# Metabolite and lipid profile of brown fat from sedentary adult male F344 rats

These are sedentary male Fischer 344 rats from an endurance exercise study that started training at about six months of age. The controls spent short daily sessions on a stationary treadmill for eight weeks while other rats trained at roughly 70% of maximal oxygen uptake. Their brown fat, a thermogenic tissue rich in mitochondria, was analysed by untargeted positive-mode reversed-phase LC-MS.

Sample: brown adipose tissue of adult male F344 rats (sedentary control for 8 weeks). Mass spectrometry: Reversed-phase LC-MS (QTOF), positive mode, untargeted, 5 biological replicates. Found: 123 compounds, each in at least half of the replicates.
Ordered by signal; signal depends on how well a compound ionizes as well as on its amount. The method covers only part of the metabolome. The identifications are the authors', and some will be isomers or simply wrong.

| rank | metabolite | seen in |
| --- | --- | --- |
| 1 | LPC 16:0 | 5/5 |
| 2 | LPC 18:2 | 5/5 |
| 3 | PC 34:1 | 5/5 |
| 4 | PC 36:2 | 5/5 |
| 5 | LPC 20:4 | 5/5 |
| 6 | PC 36:3 | 5/5 |
| 7 | LPC 20:3 | 5/5 |
| 8 | LPC 18:1 | 5/5 |
| 9 | PC 34:2 | 5/5 |
| 10 | CAR 18:0 | 5/5 |
| 11 | CAR 18:1 | 5/5 |
| 12 | CAR 16:0 | 5/5 |
| 13 | PC 38:6 | 5/5 |
| 14 | PC 36:4 | 5/5 |
| 15 | CAR 18:2 | 5/5 |
| 16 | PC 32:1 | 5/5 |
| 17 | PC 32:2 | 5/5 |
| 18 | PC 40:6 | 5/5 |
| 19 | SM 42:2;O2 | 5/5 |
| 20 | PC 32:0 | 5/5 |
| 21 | SM 34:2;O2 | 5/5 |
| 22 | CAR 2:0 | 5/5 |
| 23 | Creatine | 5/5 |
| 24 | Carnitine | 5/5 |
| 25 | CAR 14:0 | 5/5 |
| 26 | DG 34:2 | 5/5 |
| 27 | Pantothenic acid | 5/5 |
| 28 | PC 35:2 | 5/5 |
| 29 | Choline | 5/5 |
| 30 | Nicotinamide | 5/5 |
| 31 | CAR 4:0 | 5/5 |
| 32 | LPC 17:0 | 5/5 |
| 33 | PC 28:0 | 5/5 |
| 34 | DG 36:3 | 5/5 |
| 35 | CAR 16:1 | 5/5 |
| 36 | PC 34:4 | 5/5 |
| 37 | LPC 16:1 | 5/5 |
| 38 | SM 36:1;O2 | 5/5 |
| 39 | Deoxyguanosine | 5/5 |
| 40 | SM 40:1;O2 | 5/5 |
| 41 | SM 42:1;O2 | 5/5 |
| 42 | PC 34:3 | 5/5 |
| 43 | Hypoxanthine | 5/5 |
| 44 | DG 34:1 | 5/5 |
| 45 | CAR 5:0 | 5/5 |
| 46 | SM 32:1;O2 | 5/5 |
| 47 | Guanine | 5/5 |
| 48 | SM 40:2;O2 | 5/5 |
| 49 | LPC 14:0 | 5/5 |
| 50 | LPE 18:0 | 5/5 |
| 51 | CAR 16:2 | 5/5 |
| 52 | CAR 12:0 | 5/5 |
| 53 | CAR 14:1 | 5/5 |
| 54 | SM 36:2;O2 | 5/5 |
| 55 | MG 18:1 | 5/5 |
| 56 | CAR 20:0 | 5/5 |
| 57 | LPE 18:2 | 5/5 |
| 58 | Inosine | 5/5 |
| 59 | GMP | 5/5 |
| 60 | PC 30:0 | 5/5 |
| 61 | Leu-Pro | 5/5 |
| 62 | PC 35:3 | 5/5 |
| 63 | LPC 15:0 | 5/5 |
| 64 | Ile-Pro | 5/5 |
| 65 | CAR 3:0 | 5/5 |
| 66 | CAR 6:0 | 5/5 |
| 67 | SM 35:1;O2 | 5/5 |
| 68 | PC 33:2 | 5/5 |
| 69 | LPC 20:0 | 5/5 |
| 70 | DG 18:1_18:1 | 3/5 |
| 71 | Uric acid | 5/5 |
| 72 | CAR 10:0 | 5/5 |
| 73 | CAR 14:2 | 5/5 |
| 74 | Valine | 5/5 |
| 75 | DG 32:1 | 5/5 |
| 76 | Proline | 5/5 |
| 77 | Tryptophan | 5/5 |
| 78 | Leucine or Isoleucine | 5/5 |
| 79 | DG 32:0 | 5/5 |
| 80 | CAR 8:0 | 5/5 |
| 81 | Glycerophosphocholine | 5/5 |
| 82 | Sphingosine | 5/5 |
| 83 | N-Undecanoylglycine | 5/5 |
| 84 | CAR 16:3 | 5/5 |
| 85 | PC 40:8 | 5/5 |
| 86 | Leucine | 5/5 |
| 87 | gamma-Glutamyltyrosine | 5/5 |
| 88 | CAR 5:0;OH | 5/5 |
| 89 | Uracil | 5/5 |
| 90 | 5'-Methylthioadenosine | 5/5 |
| 91 | Sphingosine 1-phosphate | 5/5 |
| 92 | CAR 10:1 | 5/5 |
| 93 | FA 18:2 | 5/5 |
| 94 | Glutamine | 5/5 |
| 95 | CAR 12:1 | 5/5 |
| 96 | MG 14:0 | 5/5 |
| 97 | Glycocholic acid | 5/5 |
| 98 | Isoleucine | 5/5 |
| 99 | FA 18:1 | 5/5 |
| 100 | CAR 10:0;OH | 5/5 |
| 101 | Sphinganine | 5/5 |
| 102 | gamma-Glutamylisoleucine | 5/5 |
| 103 | alpha-Tocopherol | 5/5 |
| 104 | CAR 8:1 | 5/5 |
| 105 | gamma-Glutamylleucine | 5/5 |
| 106 | Serotonin | 5/5 |
| 107 | Cytidine | 5/5 |
| 108 | Kynurenine | 5/5 |
| 109 | FA 12:0;NH2 | 5/5 |
| 110 | Indole-3-propionic acid | 5/5 |
| 111 | Glucose | 5/5 |
| 112 | CAR 8:0;OH | 5/5 |
| 113 | Hippuric acid | 5/5 |
| 114 | Ile-Ile | 5/5 |
| 115 | CAR 5:1 | 5/5 |
| 116 | CAR 9:0 | 5/5 |
| 117 | Glu-Phe | 5/5 |
| 118 | CAR 11:0 | 5/5 |
| 119 | 2-Piperidinone | 5/5 |
| 120 | 3-Hydroxyphenylvaleric acid | 5/5 |
| 121 | Aspartyl-Leucine | 5/5 |
| 122 | Ile-Val | 5/5 |
| 123 | Lysine | 5/5 |

Choline-containing phospholipids, led by LPC 16:0 and LPC 18:2, rank highest. They are followed by a series of long-chain acylcarnitines, which are intermediates of mitochondrial fatty acid oxidation, and by free carnitine and acetylcarnitine.